CG6904-RA (Glycogen [starch] synthase), Drosophila melanogaster

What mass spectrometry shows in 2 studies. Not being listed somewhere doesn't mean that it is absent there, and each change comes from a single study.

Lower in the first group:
indirect flight muscles of adult Drosophila melanogaster | salm knockdown vs wild type | 4-fold (n=2)

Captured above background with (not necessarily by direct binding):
anti-HA pull-downs from body-wall carcass of third-instar Drosophila melanogaster larvae expressing the transgene in muscle (Mef2-GAL4) | HA-LUBEL 1-872 pull-down vs LacZ control | 10-fold (n=2)

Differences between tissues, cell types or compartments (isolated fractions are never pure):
Drosophila melanogaster | jump muscle vs flight muscle | 11-fold lower (n=2)